NADH dehydrogenase (XP_013851951.1) in Sus scrofa

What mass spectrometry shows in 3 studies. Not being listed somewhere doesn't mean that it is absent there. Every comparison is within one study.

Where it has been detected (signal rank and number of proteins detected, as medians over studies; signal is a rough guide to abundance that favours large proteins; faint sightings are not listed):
- heart | #230 of 1300 (2 studies, 210 to 260)
- skeletal muscle (thigh) | #510 of 1700 (1 study)
- skeletal muscle (upper arm) | #540 of 1600 (1 study)
- skeletal muscle | #570 of 1800 (2 studies, 500 to 650)
- biceps femoris muscle | #440 of 910 (1 study)
- triceps brachii muscle | #470 of 950 (1 study)
- muscle satellite cells | #1500 of 2700 (1 study)

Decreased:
- skeletal muscle of domestic pigs; DMD exon 52 deletion vs wild type, younger than 1 week: 1.7-fold (n=4)